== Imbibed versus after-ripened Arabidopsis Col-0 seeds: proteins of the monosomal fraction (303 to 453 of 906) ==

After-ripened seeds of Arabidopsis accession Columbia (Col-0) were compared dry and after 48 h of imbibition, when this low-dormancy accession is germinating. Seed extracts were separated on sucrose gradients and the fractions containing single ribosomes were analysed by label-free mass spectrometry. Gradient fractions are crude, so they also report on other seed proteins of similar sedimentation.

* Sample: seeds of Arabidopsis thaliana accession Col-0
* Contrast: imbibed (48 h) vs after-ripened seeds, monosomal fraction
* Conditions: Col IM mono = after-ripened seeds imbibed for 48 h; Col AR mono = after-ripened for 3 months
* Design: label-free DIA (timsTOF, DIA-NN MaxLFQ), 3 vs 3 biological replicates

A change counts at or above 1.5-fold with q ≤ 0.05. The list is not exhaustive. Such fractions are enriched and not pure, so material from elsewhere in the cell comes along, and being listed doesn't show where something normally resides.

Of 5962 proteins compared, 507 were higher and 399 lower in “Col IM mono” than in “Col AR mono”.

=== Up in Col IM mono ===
* RH3 – DEAD-box ATP-dependent RNA helicase 3, chloroplastic [Q8L7S8] | 7.7x, 3/3 agree, q=0.004
* PSA3 – Photosystem I assembly factor PSA3, chloroplastic [Q9M3C6] | 7.6x, 2/2 agree, q=0.01
* MCM6 – DNA replication licensing factor MCM6 [F4KAB8] | 7.6x, 3/3 agree, q=0.02
* At1g02150 – Pentatricopeptide repeat-containing protein At1g02150 [Q8LPS6] | 7.6x, 3/3 agree, q=0.01
* ATJ15 – Chaperone protein dnaJ 15 [Q9ZSY2] | 7.5x, 2/2 agree, q=0.02
* PNP1 – Polyribonucleotide nucleotidyltransferase 1, chloroplastic [Q8GZQ3] | 7.4x, 3/3 agree, q=0.01
* CGL20B – Uncharacterized protein At3g24506 [Q9LV56] | 7.4x, 2/2 agree, q=0.04
* YCF54 – Protein YCF54, chloroplastic [Q9LVM3] | 7.3x, 2/2 agree, q=0.02
* matK – Maturase K [P56784] | 7.2x, 2/2 agree, q=0.02
* JAL20 – Jacalin-related lectin 20 [O80998] | 7.2x, 3/3 agree, q=0.006
* rps15 – Small ribosomal subunit protein uS15c [P56805] | 7.1x, 3/3 agree, q=0.005
* MCM2 – DNA replication licensing factor MCM2 [Q9LPD9] | 7x, 2/2 agree, q=0.02
* PDX11 – Pyridoxal 5'-phosphate synthase subunit PDX1.1 [O80448] | 7x, 3/3 agree, q=0.01
* LACS7 – Long chain acyl-CoA synthetase 7, peroxisomal [Q8LKS5] | 7x, 3/3 agree, q=0.006
* At2g28600 – P-loop containing nucleoside triphosphate hydrolases superfamily protein [Q9SIB5] | 6.9x, 2/2 agree, q=0.03
* PAC – Protein PALE CRESS, chloroplastic [Q39089] | 6.9x, 2/2 agree, q=0.02
* At5g20600 – AT5g20600/F7C8_190 [Q8RY12] | 6.9x, 3/3 agree, q=0.02
* UGE1 – Bifunctional UDP-glucose 4-epimerase and UDP-xylose 4-epimerase 1 [Q42605] | 6.9x, 3/3 agree, q=0.009
* SMT1 – Cycloartenol-C-24-methyltransferase [Q9LM02] | 6.9x, 3/3 agree, q=0.006
* HOL1 – Thiocyanate methyltransferase 1 [Q0WP12] | 6.8x, 3/3 agree, q=0.03
* At1g14710 – Hydroxyproline-rich glycoprotein family protein [F4HWB0] | 6.8x, 3/3 agree, q=0.01
* RABA2A – Ras-related protein RABA2a [O04486] | 6.7x, 3/3 agree, q=0.01
* CPN60B2 – Chaperonin 60 subunit beta 2, chloroplastic [Q9LJE4] | 6.7x, 2/2 agree, q=0.04
* At1g67360 – REF/SRPP-like protein At1g67360 [Q9FYF7] | 6.6x, 3/3 agree, q=0.02
* TEB – Protein TEEBE [O22940] | 6.6x, 3/3 agree, q=0.01
* MORF3 – Multiple organellar RNA editing factor 3, mitochondrial [Q84JZ6] | 6.6x, 2/2 agree, q=0.02
* RPL7A – Large ribosomal subunit protein uL30z [Q9SAI5] | 6.6x, 3/3 agree, q=0.005
* UBP8 – Ubiquitin carboxyl-terminal hydrolase 8 [Q9C585] | 6.6x, 2/2 agree, q=0.02
* PCP1 – WD repeat protein [Q8L403] | 6.6x, 2/2 agree, q=0.04
* TOM20-3 – Mitochondrial import receptor subunit TOM20-3 [P82874] | 6.5x, 3/3 agree, q=0.02
* MEE49 – At4g01560 [Q9M125] | 6.5x, 3/3 agree, q=0.02
* HEMB1 – Delta-aminolevulinic acid dehydratase 1, chloroplastic [Q9SFH9] | 6.5x, 3/3 agree, q=0.02
* At1g80270 – Pentatricopeptide repeat-containing protein At1g80270, mitochondrial [Q9C977] | 6.5x, 3/3 agree, q=0.006
* At1g29320 – Transducin/WD40 repeat-like superfamily protein [A0A1P8AW47] | 6.5x, 3/3 agree, q=0.006
* NIH – DExH-box ATP-dependent RNA helicase DExH2 [F4IDQ6] | 6.5x, 2/2 agree, q=0.01
* CXE18 – Probable carboxylesterase 18 [Q9LT10] | 6.4x, 2/2 agree, q=0.03
* At1g23280 – Protein MAK16 homolog [F4I4Q1] | 6.4x, 3/3 agree, q=0.04
* At2g34300 – Probable methyltransferase PMT25 [Q0WT31] | 6.3x, 3/3 agree, q=0.01
* At1g06380 – Ribosomal protein L1p/L10e family [Q9LMI1] | 6.3x, 2/2 agree, q=0.02
* APX1 – L-ascorbate peroxidase 1, cytosolic [Q05431] | 6.3x, 3/3 agree, q=0.02
* BRIZ1 – BRAP2 RING ZnF UBP domain-containing protein 1 [E5KGE0] | 6.3x, 2/2 agree, q=0.02
* At4g04940 – Putative WD-repeat membrane protein [Q93YS7] | 6.3x, 3/3 agree, q=0.007
* ISPG – 4-hydroxy-3-methylbut-2-en-1-yl diphosphate synthase (ferredoxin), chloroplastic [F4K0E8] | 6.3x, 3/3 agree, q=0.006
* At5g14050 – U3 small nucleolar RNA-associated protein 18 homolog [Q9FMU5] | 6.2x, 3/3 agree, q=0.02
* SAM2/SAM1/METK4/… – S-adenosylmethionine synthase 2 [P17562] | 6.2x, 3/3 agree, q=0.01
* HTR4/At1g75600 – Histone H3.3 [P59169] | 6.2x, 3/3 agree, q=0.03
* AHASS1 – Acetolactate synthase small subunit 1, chloroplastic [Q93YZ7] | 6.2x, 3/3 agree, q=0.005
* RRP5 – rRNA biogenesis protein RRP5 [F4J8K6] | 6.2x, 3/3 agree, q=0.006
* RABA4B – Ras-related protein RABA4b [Q9SMQ6] | 6.1x, 3/3 agree, q=0.03
* D6PKL2 – Serine/threonine-protein kinase D6PKL2 [Q39183] | 6.1x, 2/2 agree, q=0.01
* PFP-BETA1 – Pyrophosphate--fructose 6-phosphate 1-phosphotransferase subunit beta 1 [Q8W4M5] | 6.1x, 3/3 agree, q=0.01
* At1g78040 – Allergen, putative [Q8LD45] | 6.1x, 3/3 agree, q=0.009
* OVA3 – Glutamate--tRNA ligase, chloroplastic/mitochondrial [Q9FEA2] | 6x, 2/2 agree, q=0.05
* UMK3 – UMP-CMP kinase 3 [O04905] | 6x, 3/3 agree, q=0.007
* AIR3 – Subtilisin-like protease SBT5.3 [Q9ZSP5] | 5.9x, 2/2 agree, q=0.02
* At5g56260 – Putative 4-hydroxy-4-methyl-2-oxoglutarate aldolase 3 [Q9FH13] | 5.9x, 3/3 agree, q=0.007
* SKS17 – AT5g66920/MUD21_18 [Q8LPS9] | 5.9x, 3/3 agree, q=0.01
* At1g27435 – Uncharacterized protein At1g27435/F17L21.30 [Q94F28] | 5.9x, 2/2 agree, q=0.02
* MORF9 – Multiple organellar RNA editing factor 9, chloroplastic [Q9LPZ1] | 5.9x, 2/2 agree, q=0.02
* PCK2/PCK1 – Phosphoenolpyruvate carboxykinase (ATP) 2 [B5X574] | 5.8x, 3/3 agree, q=0.01
* PPOX1 – Protoporphyrinogen oxidase 1, chloroplastic [P55826] | 5.8x, 2/2 agree, q=0.03
* GSA1/GSA2 – Glutamate-1-semialdehyde 2,1-aminomutase 1, chloroplastic [P42799] | 5.8x, 3/3 agree, q=0.007
* BCAT3 – Branched-chain-amino-acid aminotransferase 3, chloroplastic [Q9M401] | 5.8x, 3/3 agree, q=0.01
* CYP96A11 – Cytochrome P450, family 96, subfamily A, polypeptide 11 [A0A1P8B4Y3] | 5.7x, 2/2 agree, q=0.02
* TBR – Protein trichome birefringence [Q9FG35] | 5.7x, 2/2 agree, q=0.03
* ATHD-1 – Emb|CAB87702.1 [Q9FMT6] | 5.7x, 3/3 agree, q=0.03
* At4g38890 – tRNA-dihydrouridine(47) synthase [NAD(P)(+)]-like [Q9T0J6] | 5.7x, 2/2 agree, q=0.04
* RDP1 – Ribosome assembly factor mrt4 [Q94AK8] | 5.7x, 3/3 agree, q=0.007
* At1g30590 – RNA polymerase I specific transcription initiation factor RRN3 protein [A0A1P8APA8] | 5.6x, 2/2 agree, q=0.04
* CLPC2 – Chaperone protein ClpC2, chloroplastic [Q9SXJ7] | 5.6x, 3/3 agree, q=0.006
* HDT1 – Histone deacetylase HDT1 [Q9FVE6] | 5.6x, 3/3 agree, q=0.05
* NCS6 – Cytoplasmic tRNA 2-thiolation protein 1 [O64862] | 5.6x, 3/3 agree, q=0.02
* NSN1 – Guanine nucleotide-binding protein-like NSN1 [Q9M8Z5] | 5.6x, 3/3 agree, q=0.01

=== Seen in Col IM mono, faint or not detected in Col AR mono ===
* CEL1 – Endoglucanase 8 [Q9CAC1] | 3/3 replicates
* GPAT4 – Glycerol-3-phosphate 2-O-acyltransferase 4 [Q9LMM0] | 3/3 replicates
* ATDAO2 – 2-oxoglutarate-dependent dioxygenase DAO [Q9XI76] | 3/3 replicates
* POLA3 – DNA primase [F4JZZ1] | 3/3 replicates
* PRP3 – Proline-rich protein 3 [Q9LZJ7] | 3/3 replicates

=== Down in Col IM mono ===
* NTMC2T62 – Calcium-dependent lipid-binding (CaLB domain) family protein [B3H4I1] | 7.7x, 2/2 agree, q=0.04
* At1g72480 – Lung seven transmembrane receptor family protein [Q9C9E6] | 7.6x, 2/2 agree, q=0.01
* At3g25290 – Cytochrome b561 and DOMON domain-containing protein At3g25290 [Q9LSE7] | 7.6x, 2/2 agree, q=0.03
* LTP3 – Non-specific lipid-transfer protein 3 [Q9LLR7] | 7.6x, 2/2 agree, q=0.01
* PDF1.1 – Defensin-like protein 13 [P30224] | 7.6x, 3/3 agree, q=0.01
* LTI65 – Low-temperature-induced 65 kDa protein [Q04980] | 7.5x, 3/3 agree, q=0.03
* At1g75420 – Glycosyltransferase [Q7Y217] | 7.4x, 2/2 agree, q=0.01
* At2g14835 – Expressed protein [Q944Q6] | 7.2x, 3/3 agree, q=0.005
* GTG2 – GPCR-type G protein 2 [Q0WQG8] | 7.2x, 2/2 agree, q=0.02
* HSP23.6 – 23.6 kDa heat shock protein, mitochondrial [Q96331] | 7.2x, 2/2 agree, q=0.04
* GOS12 – Golgi SNAP receptor complex member 1-2 [O22151] | 7x, 3/3 agree, q=0.006
* DHNAT2 – 1,4-dihydroxy-2-naphthoyl-CoA thioesterase 2 [Q9FI76] | 6.9x, 2/2 agree, q=0.03
* At4g04320 – Malonyl-CoA decarboxylase family protein [Q7Y1Z8] | 6.9x, 2/2 agree, q=0.03
* ACBP2 – Acyl-CoA-binding domain-containing protein 2 [Q9STP8] | 6.8x, 2/2 agree, q=0.05
* At1g54780 – UPF0603 protein At1g54780, chloroplastic [Q9ZVL6] | 6.8x, 3/3 agree, q=0.009
* At1g64065 – Late embryogenesis abundant protein At1g64065 [Q6DST1] | 6.8x, 2/2 agree, q=0.02
* NFD4 – Protein NUCLEAR FUSION DEFECTIVE 4 [F4I9E1] | 6.8x, 2/2 agree, q=0.04
* HSP17.4A – 17.4 kDa class I heat shock protein [P19036] | 6.7x, 3/3 agree, q=0.03
* RRA3 – Arabinosyltransferase RRA3 [Q9LN62] | 6.7x, 3/3 agree, q=0.006
* LAF3 – Protein LONG AFTER FAR-RED 3 [A0A1I9LN01] | 6.7x, 2/2 agree, q=0.04
* PCAP1 – Plasma membrane-associated cation-binding protein 1 [Q96262] | 6.6x, 2/2 agree, q=0.02
* RFS4 – Probable galactinol--sucrose galactosyltransferase 4 [Q9SYJ4] | 6.6x, 2/2 agree, q=0.009
* BAGP1 – BAG-associated GRAM protein 1 [Q8W4D4] | 6.6x, 2/2 agree, q=0.03
* At1g19710 – At1g19710 [Q67Z55] | 6.6x, 2/2 agree, q=0.02
* MUF9.9 – Protein transport protein Sec61 subunit beta [Q9FKK1] | 6.6x, 3/3 agree, q=0.03
* At1g17620 – At1g17620/F11A6_23 [Q9LNP3] | 6.6x, 2/2 agree, q=0.01
* PME36 – Probable pectinesterase/pectinesterase inhibitor 36 [Q84R10] | 6.5x, 3/3 agree, q=0.006
* GAPA2 – Glyceraldehyde-3-phosphate dehydrogenase GAPA2, chloroplastic [Q9LPW0] | 6.5x, 2/2 agree, q=0.05
* At3g53040 – Late embryogenesis abundant protein At3g53040 [Q9LF88] | 6.4x, 3/3 agree, q=0.02
* At1g63420 – Glycosyltransferase [F4I232] | 6.4x, 2/2 agree, q=0.02
* At1g61670 – Lung seven transmembrane receptor family protein [Q8GYD0] | 6.4x, 2/2 agree, q=0.01
* MLP31 – MLP-like protein 31 [Q941R6] | 6.3x, 3/3 agree, q=0.01
* GNTI – Alpha-1,3-mannosyl-glycoprotein 2-beta-N-acetylglucosaminyltransferase [Q9XGM8] | 6.3x, 2/2 agree, q=0.03
* CYP704A1 – Cytochrome P450, family 704, subfamily A, polypeptide 1 [F4IV34] | 6.3x, 2/2 agree, q=0.04
* At2g18540 – Vicilin-like seed storage protein At2g18540 [F4IQK5] | 6.3x, 3/3 agree, q=0.01
* At3g61260 – Uncharacterized protein At3g61260 [Q9M2D8] | 6.2x, 2/2 agree, q=0.01
* SERGT1 – Peptidyl serine alpha-galactosyltransferase [Q8VYF9] | 6.2x, 3/3 agree, q=0.01
* SSL7 – Protein STRICTOSIDINE SYNTHASE-LIKE 7 [Q9SD04] | 6.2x, 2/2 agree, q=0.03
* ERD10 – Dehydrin ERD10 [P42759] | 6.2x, 2/2 agree, q=0.02
* At1g35190 – 2-oxoglutarate (2OG) and Fe(II)-dependent oxygenase superfamily protein [Q9C6F0] | 6.2x, 3/3 agree, q=0.006
* At5g10160 – 3-hydroxyacyl-[acyl-carrier-protein] dehydratase [Q9LX13] | 6.2x, 3/3 agree, q=0.01
* At3g48410 – Alpha/beta-Hydrolases superfamily protein [A0A1I9LMU3] | 6.1x, 2/2 agree, q=0.01
* FAO1 – Long-chain-alcohol oxidase FAO1 [Q9ZWB9] | 6.1x, 2/2 agree, q=0.01
* AT4G38500.1 – AT4g38500/F20M13_60 [Q94AV6] | 6.1x, 2/2 agree, q=0.01
* 1g52420 – AT3g15940/MVC8_7 [Q9LSB5] | 6.1x, 2/2 agree, q=0.02
* IPUT1 – Inositol phosphorylceramide glucuronosyltransferase 1 [Q8GWB7] | 6.1x, 3/3 agree, q=0.007
* VSR1 – Vacuolar-sorting receptor 1 [P93026] | 6.1x, 3/3 agree, q=0.01
* At2g36670 – Eukaryotic aspartyl protease family protein [F4INZ4] | 6.1x, 2/2 agree, q=0.04
* FUT13 – Alpha-(1,4)-fucosyltransferase [Q9C8W3] | 6x, 2/2 agree, q=0.01
* FAD-OXR – Berberine bridge enzyme-like 22 [Q9SUC6] | 6x, 2/2 agree, q=0.01
* PSBS – Photosystem II 22 kDa protein, chloroplastic [Q9XF91] | 5.9x, 3/3 agree, q=0.01
* At3g22845 – Transmembrane emp24 domain-containing protein p24beta3 [Q9LIL4] | 5.9x, 3/3 agree, q=0.02
* CYP71B26 – Cytochrome P450 71B26 [Q9LTL0] | 5.9x, 2/2 agree, q=0.01
* At1g07985 – Expressed protein [Q3EDG6] | 5.9x, 3/3 agree, q=0.01
* At1g29060 – Bet1-like protein At1g29060 [Q8L9S0] | 5.8x, 2/2 agree, q=0.03
* TMN4 – Transmembrane 9 superfamily member 4 [Q9FHT4] | 5.6x, 2/2 agree, q=0.02
* LDIP – Voltage-dependent L-type calcium channel subunit [Q9FFC9] | 5.6x, 3/3 agree, q=0.007
* OBAP2C – Oil body-associated protein 2C [Q9C7N3] | 5.6x, 3/3 agree, q=0.01
* CYP84A1 – Cytochrome P450 84A1 [Q42600] | 5.6x, 3/3 agree, q=0.02
* At5g01300 – PEBP (Phosphatidylethanolamine-binding protein) family protein [Q9M042] | 5.5x, 3/3 agree, q=0.01
* PME51 – Probable pectinesterase/pectinesterase inhibitor 51 [Q9LXD9] | 5.5x, 2/2 agree, q=0.01
* PRP40A – Pre-mRNA-processing protein 40A [B6EUA9] | 5.5x, 2/2 agree, q=0.02
* TMN7 – Transmembrane 9 superfamily member 7 [Q9LIC2] | 5.5x, 3/3 agree, q=0.01
* At1g14170 – F7A19.25 protein [Q9XI71] | 5.4x, 2/2 agree, q=0.03
* TMN1 – Transmembrane 9 superfamily member 1 [Q940G0] | 5.4x, 3/3 agree, q=0.01
* HPGT2 – Hydroxyproline O-galactosyltransferase HPGT2 [Q94A05] | 5.4x, 2/2 agree, q=0.02
* ABCC14 – ABC transporter C family member 14 [Q9LZJ5] | 5.4x, 3/3 agree, q=0.006
* At1g08050 – T6D22.13 [Q9LN03] | 5.4x, 2/2 agree, q=0.02
* F2N1.39-01 – Chitinase domain-containing protein 1 [Q9M159] | 5.3x, 2/2 agree, q=0.01
* PAT1H2 – Protein PAT1 homolog 2 [Q94C98] | 5.3x, 2/2 agree, q=0.02
* GC1 – Golgin candidate 1 [Q8S8N9] | 5.3x, 2/2 agree, q=0.01
* ALB4 – ALBINO3-like protein 1, chloroplastic [Q9FYL3] | 5.3x, 2/2 agree, q=0.01
* CYP75B1 – Flavonoid 3'-monooxygenase [Q9SD85] | 5.3x, 2/2 agree, q=0.03